Trypanosoma cruzi Tc00.1047053508851.59 (ATP synthase, putative)

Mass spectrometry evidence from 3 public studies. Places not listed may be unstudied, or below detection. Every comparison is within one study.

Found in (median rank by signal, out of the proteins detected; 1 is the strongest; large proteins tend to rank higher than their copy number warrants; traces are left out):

- cultured cells (Trypanosoma cruzi with Rattus norvegicus) | no. 970 of 3100 (1 study)
- cultured cells | no. 1100 of 2600 (2 studies, 940 to 1300)
- epimastigotes | no. 4600 of 7500 (1 study)

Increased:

- amastigotes vs epimastigotes [Trypanosoma cruzi Sylvio X10 amastigotes purified from infected H9-C2 cardiomyocyte cultures vs Trypanosoma cruzi Sylvio X10 epimastigotes from axenic culture]: 1.6-fold (n=4)